== 3-isopropylmalate dehydrogenase 3, chloroplastic (IMDH3) in Arabidopsis thaliana ==

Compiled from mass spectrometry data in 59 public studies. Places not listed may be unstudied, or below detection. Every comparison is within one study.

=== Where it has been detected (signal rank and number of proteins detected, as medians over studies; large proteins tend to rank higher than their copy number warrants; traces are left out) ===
- cell suspension culture | #470 of 4800 (1 study)
- seedling (Arabidopsis thaliana with Actinacidiphila bryophytorum) | #580 of 2400 (1 study)
- seedling (Arabidopsis thaliana with Actinacidiphila cocklensis) | #580 of 2400 (1 study)
- cultured cells | #810 of 3500 (3 studies, 220 to 1200)
- seedling | #860 of 3800 (17 studies, middle half 640 to 1100)
- seed | #960 of 4600 (2 studies, 620 to 1300)
- leaf | #730 of 2600 (14 studies, middle half 460 to 1000)
- whole plant | #1100 of 4500 (4 studies, 820 to 1400)
- rosette | #970 of 3100 (4 studies, 480 to 1000)
- shoot | #1300 of 4100 (6 studies, 340 to 3200)
- leaf epidermis (Arabidopsis thaliana with Fusarium graminearum) | #1400 of 3600 (1 study)
- root | #1800 of 5700 (6 studies, 1500 to 2900)
- leaf epidermis | #1700 of 3700 (1 study)

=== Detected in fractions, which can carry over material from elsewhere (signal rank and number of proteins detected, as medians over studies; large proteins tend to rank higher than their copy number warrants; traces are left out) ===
- leaf apoplast, apoplastic fluid (Arabidopsis thaliana with Albugo laibachii) | #190 of 2000 (1 study)
- leaf apoplast, apoplastic fluid | #190 of 1800 (1 study)
- leaf, chloroplasts | #190 of 1400 (1 study)
- cell suspension culture, soluble fraction | #450 of 6000 (1 study)
- leaf apoplast, apoplastic fluid (Arabidopsis thaliana with Albugo candida) | #300 of 2000 (1 study)
- cotyledon, soluble fraction | #340 of 1800 (1 study)
- hypocotyl, cytosol | #440 of 2900 (1 study)
- leaf, soluble fraction | #460 of 2000 (2 studies, 68 to 850)
- leaf, apoplastic fluid | #380 of 1300 (1 study)

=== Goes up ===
- imbibed (48 h) vs after-ripened seeds, monosomal fraction, in seeds of Arabidopsis thaliana accession Cvi-0: 2x (n=3)
- Cvi-0 vs Col-0, imbibed seeds, polysomal fraction, in seeds of Arabidopsis thaliana accession Cvi-0 vs seeds of Arabidopsis thaliana accession Col-0: 2.2x (n=3)
- 24 h white light vs 0 h (etiolated), in whole seedlings of Arabidopsis thaliana Col-0 grown 3 days in the dark: 1.7x (n=3)
- 48 h white light vs 0 h (etiolated), in whole seedlings of Arabidopsis thaliana Col-0 grown 3 days in the dark: 2x (n=3)
- 72 h white light vs 0 h (etiolated), in whole seedlings of Arabidopsis thaliana Col-0 grown 3 days in the dark: 2x (n=3)
- 96 h white light vs 0 h (etiolated), in whole seedlings of Arabidopsis thaliana Col-0 grown 3 days in the dark: 2.2x (n=3)

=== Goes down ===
- nitrogen starvation vs control with nitrogen, in atg5 knockout, in Arabidopsis thaliana plants: 1.6x (n=4)